Tubulin beta chain (tubb4b), Xenopus tropicalis

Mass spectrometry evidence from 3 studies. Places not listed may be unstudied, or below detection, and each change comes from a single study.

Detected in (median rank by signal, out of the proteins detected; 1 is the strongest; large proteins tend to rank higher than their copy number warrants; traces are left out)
• embryo — #9 of 1900 (1 study)
• toe tip — #330 of 2300 (1 study)
• back skin — #340 of 2100 (1 study)
• toe tip with claw — #800 of 2100 (1 study)

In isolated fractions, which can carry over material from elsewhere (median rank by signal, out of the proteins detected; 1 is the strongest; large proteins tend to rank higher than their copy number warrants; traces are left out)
• skin, stratum corneum — #18 of 1200 (1 study)

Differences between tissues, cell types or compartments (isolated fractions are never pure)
• Xenopus tropicalis; clawed inner toe tips vs back skin: 3.2x lower (n=3)